TotA – Protein Turandot A, Drosophila melanogaster [Q8IN44]

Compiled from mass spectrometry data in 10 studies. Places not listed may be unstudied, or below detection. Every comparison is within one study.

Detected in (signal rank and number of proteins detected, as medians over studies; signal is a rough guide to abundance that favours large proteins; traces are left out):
- prepupa: no. 190 of 6900 (1 study)
- whole body: no. 940 of 3100 (3 studies, 940 to 1100)
- head: no. 1400 of 5300 (3 studies, 370 to 1600)
- flight muscle: no. 1200 of 2200 (1 study)
- testis: no. 3000 of 5700 (1 study)

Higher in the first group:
- adult female Drosophila melanogaster at day 4; Lsp2 RNAi vs lacZ RNAi control: 5.6× (n=6)
- whole third instar Drosophila melanogaster larvae; POLγ exonuclease-deficient mtDNA mutator vs tamas wild-type control: 4.2× (n=4)

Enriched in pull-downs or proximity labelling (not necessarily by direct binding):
- NeutrAvidin pull-downs of biotinylated proteins from fat body of Drosophila melanogaster larvae 0 h after wing imaginal disc ablation; Golgi Mgat2-TurboID vs cytosolic V5-TurboID labeling: 230× (n=3)
- NeutrAvidin pull-downs of biotinylated proteins from fat body of Drosophila melanogaster larvae 0 h after wing imaginal disc ablation; ER BirA*G3-ER vs cytosolic V5-TurboID labeling: 430× (n=3)
- NeutrAvidin pull-downs of biotinylated proteins from fat body of non-ablated Drosophila melanogaster larvae, sampled at the 0 h time point; Golgi Mgat2-TurboID vs lacZ without TurboID: quantified only in Golgi Mgat2-TurboID (n=3)
- NeutrAvidin pull-downs of biotinylated proteins from fat body of non-ablated Drosophila melanogaster larvae, sampled at the 6 h time point; Golgi Mgat2-TurboID vs lacZ without TurboID: quantified only in Golgi Mgat2-TurboID (n=3)
- biotinylated proteins pulled down from larval hemolymph of Drosophila melanogaster expressing a biotin ligase in the fat body; Golgi Mgat2-TurboID vs lacZ control without TurboID: quantified only in Golgi Mgat2-TurboID (n=3)
- biotinylated proteins pulled down from larval hemolymph of Drosophila melanogaster expressing a biotin ligase in the fat body; Golgi Mgat2-TurboID vs cytosolic V5-TurboID: 1200× (n=3)
- biotinylated proteins pulled down from larval hemolymph of Drosophila melanogaster expressing a biotin ligase in the fat body; ER BirA*G3-ER vs lacZ control without TurboID: quantified only in ER BirA*G3 (n=3)